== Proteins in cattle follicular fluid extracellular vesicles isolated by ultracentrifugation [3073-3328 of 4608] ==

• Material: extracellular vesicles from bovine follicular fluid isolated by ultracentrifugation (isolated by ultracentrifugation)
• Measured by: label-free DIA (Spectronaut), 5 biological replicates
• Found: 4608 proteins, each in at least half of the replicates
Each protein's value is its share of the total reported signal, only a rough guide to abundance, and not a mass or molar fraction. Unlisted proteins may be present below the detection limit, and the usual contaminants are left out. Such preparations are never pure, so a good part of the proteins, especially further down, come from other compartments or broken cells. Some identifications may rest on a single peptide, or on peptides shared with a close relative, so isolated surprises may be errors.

Annexin (ANXA3) [A0A4W2DCB7]: 15 ppm; Chromatin accessibility complex subunit 1 (CHRAC1) [A0A4W2DX13]: 15 ppm, seen in 4 of 5; Protein phosphatase 1 regulatory subunit 12B (PPP1R12B) [A0A4W2GCT3]: 15 ppm; Lipoprotein lipase (LIPG) [A0A4W2BU68]: 15 ppm; glutaminyl-peptide cyclotransferase (QPCTL) [A0A4W2GP46]: 15 ppm, seen in 3 of 5; Tissue factor pathway inhibitor (TFPI2) [A0A4W2FSA2]: 15 ppm; Oncoprotein induced transcript 3 (OIT3) [A0A4W2HQ81]: 15 ppm; Leucine rich repeat containing 8 VRAC subunit A (LRRC8A) [A0A4W2HT32]: 15 ppm; SWI/SNF related, matrix associated, actin dependent regulator of chromatin subfamily c member 1 (SMARCC1) [A0A4W2GJJ7]: 15 ppm; Mothers against decapentaplegic homolog (SMAD4) [A0A4W2DQT1]: 15 ppm; Cysteine protease (ATG4B) [A0A4W2G7Z7]: 15 ppm; Ataxin 2 (ATXN2) [A0A4W2GJ90]: 15 ppm; SZT2 subunit of KICSTOR complex (SZT2) [A0A4W2H9S1]: 15 ppm; Family with sequence similarity 120B (FAM120B) [A0A4W2FKM3]: 15 ppm; Nucleoside-triphosphatase, cancer-related (NTPCR) [A0A4W2DUW8]: 15 ppm; SAC1 like phosphatidylinositide phosphatase (SACM1L) [A0A4W2BSY3]: 15 ppm; Histone deacetylase 10 (HDAC10) [A0A4W2FD98]: 15 ppm, seen in 4 of 5; E2 ubiquitin-conjugating enzyme (UBE2K) [A0A4W2EXE4]: 15 ppm; Praja ring finger ubiquitin ligase 2 (PJA2) [A0A4W2EPF5]: 15 ppm; Chondroadherin (CHAD) [A0A4W2C3G9]: 15 ppm.
Vascular endothelial growth factor C (VEGFC) [A0A4W2G1N9]: 15 ppm, seen in 4 of 5; THADA armadillo repeat containing (THADA) [A0A4W2IBQ9]: 15 ppm; ST8 alpha-N-acetyl-neuraminide alpha-2,8-sialyltransferase 5 (ST8SIA5) [A0A4W2BWQ3]: 15 ppm; PTPRF interacting protein alpha 1 (PPFIA1) [A0A4W2GLR9]: 15 ppm; Alpha-mannosidase (MAN2A2) [A0A4W2GAY6]: 15 ppm; BCL2 interacting protein 1 (BNIP1) [A0A4W2I3S7]: 15 ppm; Telomerase associated protein 1 (TEP1) [A0A4W2I5J1]: 15 ppm; Adaptor protein, phosphotyrosine interacting with PH domain and leucine zipper 1 (APPL1) [A0A4W2F7B8]: 15 ppm; Voltage dependent anion channel 1 (VDAC1) [A0A4W2HJQ5]: 15 ppm; Ro60, Y RNA binding protein (RO60) [A0A4W2F5B2]: 15 ppm; E3 ubiquitin-protein ligase (HECTD1) [A0A4W2CEG1]: 14 ppm; Zinc finger protein 609 (ZNF609) [A0A4W2GQR4]: 14 ppm; Regucalcin (RGN) [A0A4W2F737]: 14 ppm, seen in 4 of 5; Neuropilin (NRP1) [A0A4W2I467]: 14 ppm; Tetratricopeptide repeat domain 28 (TTC28) [A0A4W2F615]: 14 ppm; AT-rich interaction domain 1A (ARID1A) [A0A4W2CUT6]: 14 ppm; SEC61 translocon alpha 2 subunit (SEC61A2) [A0A4W2CG33]: 14 ppm; Exocyst complex component (EXOC6B) [A0A4W2FC93]: 14 ppm; Queuosine 5'-phosphate N-glycosylase/hydrolase (C9orf64) [A0A4W2I1Q3]: 14 ppm; ORM1-like protein (ORMDL3) [A0A4W2BZY3]: 14 ppm.
GATA zinc finger domain containing 2A (NDUFA13) [A0A4W2EWY2]: 14 ppm; COMM domain containing 8 (COMMD8) [A0A4W2DA22]: 14 ppm; Presenilin (PSEN2) [A0A4W2CWU3]: 14 ppm, seen in 3 of 5; NEDD4 binding protein 2 (N4BP2) [A0A4W2FRF2]: 14 ppm; Collagen type V alpha 2 chain (COL5A2) [A0A4W2FDG6]: 14 ppm; Tetratricopeptide repeat domain 21B (TTC21B) [A0A4W2GQJ0]: 14 ppm; Crystallin lambda 1 (CRYL1) [A0A4W2F823]: 14 ppm; Transcription elongation factor (TCEA1) [A0A4W2IFF2]: 14 ppm; Guanine nucleotide-binding protein-like 3 (GNL3) [A0A4W2FB19]: 14 ppm, seen in 4 of 5; Methyltransferase like 9 (METTL9) [A0A4W2I4T3]: 14 ppm, seen in 4 of 5; Signal induced proliferation associated 1 like 1 (SIPA1L1) [A0A4W2IGQ6]: 14 ppm; RBR-type E3 ubiquitin transferase (ARIH1) [A0A4W2ESD9]: 14 ppm; Cell division cycle 5 like (CDC5L) [A0A4W2ECK2]: 14 ppm; Phospholipid-transporting ATPase (ATP11B) [A0A4W2G9Y7]: 14 ppm; Solute carrier family 38 member 2 (SLC38A2) [A0A4W2CZR7]: 14 ppm; Nicastrin (NCSTN) [A0A4W2HYL4]: 14 ppm; Chromosome 25 C16orf58 homolog (RUSF1) [A0A4W2H0I0]: 14 ppm; V-type proton ATPase subunit D (ATP6V1D) [A0A4W2D8Y4]: 14 ppm; Serine/threonine-protein kinase (PRKD1) [A0A4W2CDV8]: 14 ppm; Ribosome production factor 2 homolog (GTF3C6) [A0A4W2EC05]: 14 ppm.
isopentenyl-diphosphate Delta-isomerase (IDI1) [A0A4W2HIP4]: 14 ppm; Serine/threonine-protein phosphatase (PPP3CC) [A0A4W2DTD0]: 14 ppm, seen in 4 of 5; Nucleoporin 214 (NUP214) [A0A4W2D8U1]: 14 ppm; Engulfment and cell motility 1 (ELMO1) [A0A4W2E7A8]: 14 ppm; MAGE family member D2 (MAGED2) [A0A4W2FSY7]: 14 ppm; Testis expressed 10 (TEX10) [A0A4W2IJV8]: 14 ppm; Heparan sulfate 2-O-sulfotransferase 1 (HS2ST1) [A0A4W2D1Y5]: 14 ppm; Anaphase-promoting complex subunit 2 (ANAPC2) [A0A4W2IJ32]: 14 ppm; SLIT-ROBO Rho GTPase activating protein 2 (SRGAP2) [A0A4W2E5H9]: 14 ppm; Spermidine/spermine N1-acetyltransferase family member 2 (SAT2) [A0A4W2GKK4]: 14 ppm; Bis(5'-nucleosyl)-tetraphosphatase [asymmetrical] (NUDT2) [A0A4W2I8L3]: 14 ppm; non-specific protein-tyrosine kinase (PTK2) [A0A4W2CLW0]: 14 ppm; Serine/threonine-protein kinase RIO3 (RIOK3) [A0A4W2HWI8]: 14 ppm; Rho-associated protein kinase 2 (ROCK2) [A0A4W2CYX6]: 14 ppm; TRMT1-like protein (TRMT1L) [A0A4W2H2B7]: 14 ppm; TRAF2 and NCK interacting kinase (TNIK) [A0A4W2FZW3]: 14 ppm; 10 kDa heat shock protein, mitochondrial (LOC113905824) [A0A4W2FCS9]: 14 ppm; DNA-dependent protein kinase catalytic subunit (PRKDC) [A0A4W2IAV8]: 14 ppm; Chloride channel CLIC-like protein 1 (CLCC1) [A0A4W2FRS6]: 14 ppm; Pre-mRNA-splicing factor SPF27 (BCAS2) [A0A4W2GE66]: 14 ppm.
SGT1 homolog, MIS12 kinetochore complex assembly cochaperone (SUGT1) [A0A4W2GV45]: 14 ppm; CKLF like MARVEL transmembrane domain containing 7 (CMTM8) [A0A4W2G817]: 14 ppm; non-specific serine/threonine protein kinase (SMG1) [A0A4W2G1W5]: 14 ppm; Caldesmon 1 (CALD1) [A0A4W2ILX8]: 14 ppm; RAB8A, member RAS oncogene family (RAB8A) [A0A4W2G1Y7]: 14 ppm; N(alpha)-acetyltransferase 25, NatB auxiliary subunit (NAA25) [A0A4W2IE83]: 14 ppm; HEAT repeat-containing protein 1 (HEATR1) [A0A4W2GKV1]: 14 ppm; PCI domain-containing protein 2 (PCID2) [A0A4W2CQD6]: 14 ppm; Transducin beta like 3 (TBL3) [A0A4W2F5F5]: 14 ppm; Phosphatidylinositol-5-phosphate 4-kinase type 2 gamma (PIP4K2C) [A0A4W2FNY6]: 14 ppm; FMR1 autosomal homolog 2 (FXR2) [A0A4W2GJV6]: 14 ppm; Transcription factor CP2 (TFCP2) [A0A4W2CYG0]: 14 ppm; Chemokine interleukin-8-like domain-containing protein (A0A4W2I8V2): 14 ppm; YTH domain-containing family protein (YTHDF2) [A0A4W2ECK5]: 14 ppm; Pre-mRNA-processing factor 6 (PRPF6) [A0A4W2I3A1]: 14 ppm; Diazepam binding inhibitor, acyl-CoA binding protein (DBI) [A0A4W2FQ43]: 14 ppm; Transcription termination factor 2 (TTF2) [A0A4W2I4D5]: 14 ppm; Glutathione peroxidase (GPX7) [A0A4W2DIQ0]: 14 ppm; RING-type E3 ubiquitin transferase (RMND5A) [A0A4W2EJG9]: 14 ppm; YEATS domain containing 4 (YEATS4) [A0A4W2IMX7]: 14 ppm.
protein kinase C (PKN2) [A0A4W2F676]: 14 ppm; ADP/ATP translocase (SLC25A6) [A0A4W2HKB1]: 14 ppm; Exosome component 5 (EXOSC5) [A0A4W2HXL4]: 14 ppm; histone acetyltransferase (KAT7) [A0A4W2C2A0]: 14 ppm; Nectin cell adhesion molecule 1 (NECTIN1) [A0A4W2IHN1]: 14 ppm; TANK binding kinase 1 (TBK1) [A0A4W2CVJ0]: 14 ppm; Guided entry of tail-anchored proteins factor 1 (GET1) [A0A4W2GNX8]: 14 ppm, seen in 3 of 5; Cyclin dependent kinase 4 (CDK4) [A0A4W2ELD8]: 14 ppm; Eukaryotic translation initiation factor 1 (LOC113889701) [A0A4W2IPC8]: 14 ppm; N(alpha)-acetyltransferase 30, NatC catalytic subunit (NAA30) [A0A4W2EUF8]: 14 ppm, seen in 4 of 5; Cell adhesion molecule 1 (CADM1) [A0A4W2GMD0]: 14 ppm; Target of myb1 membrane trafficking protein (TOM1) [A0A4W2GVX2]: 14 ppm; Polynucleotide kinase 3'-phosphatase (PNKP) [A0A4W2H513]: 14 ppm; Phospholipid scramblase (LOC113894092) [A0A4W2DHL7]: 14 ppm; Nucleolar and coiled-body phosphoprotein 1 (NOLC1) [A0A4W2FP33]: 14 ppm; Family with sequence similarity 114 member A2 (FAM114A2) [A0A4W2ICJ2]: 14 ppm; SOS Ras/Rac guanine nucleotide exchange factor 1 (CDKL4) [A0A4W2CJ39]: 14 ppm; Cytoplasmic linker associated protein 2 (CLASP2) [A0A4W2G8D7]: 14 ppm; YLP motif containing 1 (YLPM1) [A0A4W2D209]: 14 ppm; Uncharacterized LOC113898048 (LOC113898048) [A0A4W2DDY0]: 14 ppm, seen in 4 of 5.
Pachytene checkpoint protein 2 homolog (TRIP13) [A0A4W2E4Y5]: 14 ppm; Beta-1,4-galactosyltransferase (B4GALT1) [A0A4W2I820]: 14 ppm; protein-serine/threonine phosphatase (PPM1B) [A0A4W2CLI7]: 14 ppm; Amyloid-beta A4 protein (APP) [A0A4W2GWB0]: 14 ppm; Zinc finger HIT-type containing 2 (ZNHIT2) [A0A4W2FY36]: 14 ppm; XPA binding protein 2 (XAB2) [A0A4W2HHV8]: 14 ppm; Intersectin 1 (ITSN1) [A0A4W2IKR7]: 14 ppm; WW domain containing adaptor with coiled-coil (WAC) [A0A4W2CNC9]: 14 ppm; LSM5 homolog, U6 small nuclear RNA and mRNA degradation associated (LSM5) [A0A4W2FT60]: 14 ppm, seen in 4 of 5; Isocitrate dehydrogenase (IDH2) [A0A4W2C6J7]: 14 ppm; Signal transducing adaptor molecule (STAM) [A0A4W2EKG3]: 14 ppm; Cullin 3 (CUL3) [A0A4W2GE76]: 14 ppm; YTH domain-containing family protein (YTHDF3) [A0A4W2CHW9]: 14 ppm; Surfactant protein B (SFTPB) [A0A4W2CFR5]: 14 ppm; Solute carrier family 39 member 11 (SLC39A11) [A0A4W2ILF0]: 14 ppm, seen in 4 of 5; Poly [ADP-ribose] polymerase (PARP4) [A0A4W2F8N0]: 14 ppm; PWP2 small subunit processome component (PWP2) [A0A4W2GD05]: 14 ppm, seen in 4 of 5; Nonsense-mediated mRNA decay factor SMG9 (SMG9) [A0A4W2I603]: 14 ppm; Hyaluronan and proteoglycan link protein 1 (HAPLN1) [A0A4W2IK43]: 14 ppm; Nuclear factor 1 (NACC1) [A0A4W2GM98]: 14 ppm.
Sushi repeat containing protein X-linked (SRPX) [A0A4W2G814]: 14 ppm; Ankyrin repeat domain 2 (ANKRD2) [A0A4W2C548]: 14 ppm, seen in 3 of 5; CXXC motif containing zinc binding protein (CZIB) [A0A4W2G0X5]: 14 ppm; U1 small nuclear ribonucleoprotein C (SNRPC) [A0A4W2DZH1]: 14 ppm; Taxilin alpha (TXLNA) [A0A4W2EIV1]: 14 ppm; DnaJ heat shock protein family (Hsp40) member A4 (DNAJA4) [A0A4W2HIL3]: 14 ppm; Nuclear respiratory factor 1 (NRF1) [A0A4W2CU62]: 14 ppm; UDP-glucose glycoprotein glucosyltransferase 1 (UGGT1) [A0A4W2F2W4]: 14 ppm; OTU deubiquitinase with linear linkage specificity like (OTULINL) [A0A4W2CHL3]: 14 ppm; Golgin A3 (GOLGA3) [A0A4W2FWZ9]: 14 ppm; RAB8B, member RAS oncogene family (RAB8B) [A0A4W2I4R8]: 14 ppm; SH3 domain containing kinase binding protein 1 (SH3KBP1) [A0A4W2GV80]: 14 ppm; Cytosolic iron-sulfur assembly component 2A (CIAO2A) [A0A4W2I306]: 14 ppm; Ubiquitin carboxyl-terminal hydrolase 16 (USP16) [A0A4W2F0P9]: 14 ppm; ArfGAP with RhoGAP domain, ankyrin repeat and PH domain 1 (ARAP1) [A0A4W2EK27]: 14 ppm; Receptor expression-enhancing protein (REEP3) [A0A4W2GE95]: 14 ppm, seen in 4 of 5; Divergent protein kinase domain 2A (DIPK2A) [A0A4W2F992]: 14 ppm; FXYD domain-containing ion transport regulator (LOC113905801) [A0A4W2BUQ4]: 14 ppm; Syntaxin 5 (STX5) [A0A4W2FL09]: 14 ppm; Latent transforming growth factor beta binding protein 4 (LTBP4) [A0A4W2FZG7]: 14 ppm.
Calcium voltage-gated channel auxiliary subunit alpha2delta 1 (CACNA2D1) [A0A4W2DLW7]: 13 ppm; NudC domain containing 3 (NUDCD3) [A0A4W2CQ63]: 13 ppm; Target of myb1 like 1 membrane trafficking protein (TOM1L1) [A0A4W2H552]: 13 ppm; Methionine synthase (MTR) [A0A4W2GLI4]: 13 ppm; Hydroxysteroid 17-beta dehydrogenase 10 (HSD17B10) [A0A4W2FPB2]: 13 ppm, seen in 4 of 5; Cortactin (CTTN) [A0A4W2I9Z5]: 13 ppm; Adenylate kinase 2, mitochondrial (AK2) [A0A4W2CVV3]: 13 ppm; Transforming growth factor beta receptor 3 (TGFBR3) [A0A4W2F6H1]: 13 ppm; BCL2 associated transcription factor 1 (BCLAF1) [A0A4W2DBS3]: 13 ppm; G protein subunit beta 5 (GNB5) [A0A4W2CQ19]: 13 ppm; Tenascin C (TNC) [A0A4W2FDY2]: 13 ppm; hexokinase (HK1) [A0A4W2G5C1]: 13 ppm; NAD(P)H quinone dehydrogenase 1 (NQO1) [A0A4W2CEH4]: 13 ppm; non-specific protein-tyrosine kinase (TNK2) [A0A4W2EPZ0]: 13 ppm; ADP ribosylation factor like GTPase 15 (ARL15) [A0A4W2CU30]: 13 ppm; Exoribonuclease 1 (ERI1) [A0A4W2BZ60]: 13 ppm; tRNA-dihydrouridine(47) synthase (DUS3L) [A0A4W2FNF7]: 13 ppm; HDGF like 2 (HDGFL2) [A0A4W2EQE2]: 13 ppm; Sorting nexin-3 (SNX3) [A0A4W2F833]: 13 ppm; Protein phosphatase 1 regulatory subunit 8 (PPP1R8) [A0A4W2ELV6]: 13 ppm.
Ethanolamine kinase 2 (ETNK2) [A0A4W2FS10]: 13 ppm; Myosin light chain kinase, smooth muscle (MYLK) [A0A4W2FEM3]: 13 ppm; Coiled-coil domain-containing protein 25 (CCDC25) [A0A4W2IEL4]: 13 ppm; Phosphoglucomutase 2 like 1 (PGM2L1) [A0A4W2IH23]: 13 ppm; S-phase cyclin A associated protein in the ER (SCAPER) [A0A4W2FK62]: 13 ppm; Rho-associated protein kinase (ROCK1) [A0A4W2BUZ1]: 13 ppm; Protein phosphatase 1 regulatory subunit 21 (PPP1R21) [A0A4W2CGQ6]: 13 ppm; Spermatid perinuclear RNA-binding protein (STRBP) [A0A4W2ED34]: 13 ppm; Zinc finger protein 383 (LOC113875666) [A0A4W2FJ74]: 13 ppm, seen in 4 of 5; [heparan sulfate]-glucosamine N-sulfotransferase (NDST2) [A0A4W2BYJ1]: 13 ppm; Proteasome assembly chaperone 1 (PSMG1) [A0A4W2I652]: 13 ppm; Transcription initiation factor IIB (GTF2B) [A0A4W2CXR7]: 13 ppm; Glucosamine 6-phosphate N-acetyltransferase (GNPNAT1) [A0A4W2F9W1]: 13 ppm; WASH complex subunit 2-like (LOC113885608) [A0A4W2IMP2]: 13 ppm; Nibrin (NBN) [A0A4W2IP26]: 13 ppm; Phosphoinositide phospholipase C (PLCH1) [A0A4W2FHT8]: 13 ppm; Histone deacetylase complex subunit SAP18 (SAP18) [A0A4W2F8J6]: 13 ppm; Protein O-glucosyltransferase 1 (POGLUT1) [A0A4W2FPN2]: 13 ppm; Tryptase-2 (LOC113883734) [A0A4W2H1W8]: 13 ppm; A-kinase anchoring protein 12 (AKAP12) [A0A4W2HZR7]: 13 ppm.
Piezo-type mechanosensitive ion channel component (PIEZO1) [A0A4W2FIF0]: 13 ppm; ELMO domain containing 2 (ELMOD2) [A0A4W2C1L8]: 13 ppm; ATP-dependent RNA helicase DHX29 (DHX29) [A0A4W2CTT7]: 13 ppm; Cyclin dependent kinase 9 (CDK9) [A0A4W2G140]: 13 ppm; UPF2 regulator of nonsense mediated mRNA decay (UPF2) [A0A4W2FU25]: 13 ppm; receptor protein-tyrosine kinase (MERTK) [A0A4W2HW46]: 13 ppm; Rho guanine nucleotide exchange factor 2 (ARHGEF2) [A0A4W2DDA4]: 13 ppm; Pleckstrin and Sec7 domain containing 3 (PSD3) [A0A4W2H0G1]: 13 ppm; Abhydrolase domain containing 16A (ABHD16A) [A0A4W2HX75]: 13 ppm; Cleavage and polyadenylation specificity factor subunit 2 (CPSF2) [A0A4W2C7R6]: 13 ppm; Brain abundant membrane attached signal protein 1 (BASP1) [A0A4W2F700]: 13 ppm; CXADR Ig-like cell adhesion molecule (CXADR) [A0A4W2GQL0]: 13 ppm; Phospholipid phosphatase related 1 (PLPPR1) [A0A4W2ERL7]: 13 ppm, seen in 3 of 5; Histone-arginine methyltransferase CARM1 (CARM1) [A0A4W2DNY0]: 13 ppm; F-box and leucine rich repeat protein 20 (FBXL20) [A0A4W2BXV9]: 13 ppm; TP53RK binding protein (TPRKB) [A0A4W2EKY7]: 13 ppm, seen in 4 of 5; Ring finger protein 123 (RNF123) [A0A4W2FM71]: 13 ppm; E3 ubiquitin protein ligase (RNF20) [A0A4W2D7B7]: 13 ppm; Katanin p60 ATPase-containing subunit A1 (KATNA1) [A0A4W2GJV5]: 13 ppm; Fas apoptotic inhibitory molecule (FAIM) [A0A4W2ING6]: 13 ppm, seen in 4 of 5.
Family with sequence similarity 110 member B (FAM110B) [A0A4W2CKG4]: 13 ppm, seen in 3 of 5; GRB2 associated binding protein 2 (GAB2) [A0A4W2DM99]: 13 ppm; Phosphoinositide phospholipase C (PLCL2) [A0A4W2HQF4]: 13 ppm; Platelet activating factor acetylhydrolase 1b catalytic subunit 2 (PAFAH1B2) [A0A4W2BV57]: 13 ppm; Ubiquitin conjugation factor E4 (UBE4B) [A0A4W2D847]: 13 ppm; Plexin B1 (PLXNB1) [A0A4W2GAG7]: 13 ppm; Protein tyrosine phosphatase non-receptor type 9 (PTPN9) [A0A4W2FJE8]: 13 ppm; GTP binding protein 4 (GTPBP4) [A0A4W2HQW0]: 13 ppm; C-C motif chemokine (CCL16) [A0A4W2GJE3]: 13 ppm; Probable cytosolic iron-sulfur protein assembly protein CIAO1 (CIAO1) [A0A4W2D1X0]: 13 ppm; DNA ligase (LIG1) [A0A4W2GUE2]: 13 ppm; Arrestin domain containing 1 (ARRDC1) [A0A4W2BRZ8]: 13 ppm; U6 snRNA-associated Sm-like protein LSm8 (LSM8) [A0A4W2CVL8]: 13 ppm, seen in 4 of 5; DNA polymerase iota (POLI) [A0A4W2GTP4]: 13 ppm; Chromosome 29 C11orf68 homolog (C29H11orf68) [A0A4W2CAX7]: 13 ppm, seen in 4 of 5; L1 transposable element RRM domain-containing protein (A0A4W2F583): 13 ppm, seen in 3 of 5; Muscleblind like splicing regulator 1 (MBNL1) [A0A4W2FEA1]: 13 ppm; Phosphatidylinositol binding clathrin assembly protein (PICALM) [A0A4W2C465]: 13 ppm; non-specific serine/threonine protein kinase (WNK2) [A0A4W2FZV7]: 13 ppm; Integral membrane protein 2 (ITM2B) [A0A4W2BPP7]: 13 ppm.
SPARC (SPARC) [A0A4W2GKU6]: 13 ppm; Leukotriene A(4) hydrolase (LTA4H) [A0A4W2DHZ3]: 13 ppm; Phosphoacetylglucosamine mutase (PGM3) [A0A4W2CAC9]: 13 ppm; Mediator of RNA polymerase II transcription subunit 16 (MED16) [A0A4W2BYT6]: 13 ppm; Multiple coagulation factor deficiency 2 (MCFD2) [A0A4W2CKB3]: 13 ppm; S100 calcium binding protein A9 (S100A9) [A0A4W2HE65]: 13 ppm; receptor protein-tyrosine kinase (FLT4) [A0A4W2HD34]: 13 ppm; MTOR associated protein, eak-7 homolog (MEAK7) [A0A4W2FCP6]: 13 ppm, seen in 3 of 5; Heat shock protein family B (small) member 6 (HSPB6) [A0A4W2CC57]: 13 ppm; Cytoplasmic tRNA 2-thiolation protein 2 (CTU2) [A0A4W2FHP3]: 13 ppm; Transmembrane protein 123 (A0A4W2G0U6): 13 ppm; EH domain containing 4 (EHD4) [A0A4W2CZ38]: 13 ppm; dynamin GTPase (DNM1) [A0A4W2FY50]: 13 ppm, seen in 4 of 5; Sphingomyelin phosphodiesterase (SMPD1) [A0A4W2GG22]: 13 ppm; Glycogenin 2 (GYG2) [A0A4W2FP25]: 13 ppm; tRNA methyltransferase 1 (TRMT1) [A0A4W2IBV3]: 13 ppm.